# MKI67 FHA domain-interacting nucleolar phosphoprotein (Nifk) in Rattus norvegicus [Q5RJM0]

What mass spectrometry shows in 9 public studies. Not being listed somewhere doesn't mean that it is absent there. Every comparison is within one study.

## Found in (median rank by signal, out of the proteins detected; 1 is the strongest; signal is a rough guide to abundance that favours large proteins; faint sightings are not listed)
- INS-1 832/13 cells: #1400 of 3200 (1 study)
- R28 cells: #1900 of 4200 (1 study)
- RCS cells: #1800 of 3400 (1 study)
- INS-1 cells: #2300 of 5000 (1 study)
- NR8383 cells: #3500 of 6000 (1 study)
- INS-1E cells: #5100 of 10000 (1 study)
- bone marrow mesenchymal stromal cells: #4300 of 7300 (1 study)

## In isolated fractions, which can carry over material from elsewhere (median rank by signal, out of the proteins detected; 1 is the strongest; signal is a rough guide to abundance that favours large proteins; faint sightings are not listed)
- INS-1E cells, nucleus: #1900 of 9300 (1 study)

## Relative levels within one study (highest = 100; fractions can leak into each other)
- fractions of INS-1E cells: nucleus 100, membranes 27, whole 16, cytoplasm 7

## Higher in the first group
- colonic epithelial cells isolated from male Wistar Munich rats; bile acid diet (1% w/w, 10 days) vs control diet: 1.3× (n=5)
- neonatal rat ventricular myocytes in culture; Tbx18 transduction vs GFP transduction: 1.4× (n=5)

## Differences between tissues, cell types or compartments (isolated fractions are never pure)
- Rattus norvegicus INS-1E cells; cytoplasm vs total lysate: 3.1× lower (n=3)
- Rattus norvegicus INS-1E cells; nucleus vs total lysate: 5.6× higher (n=3)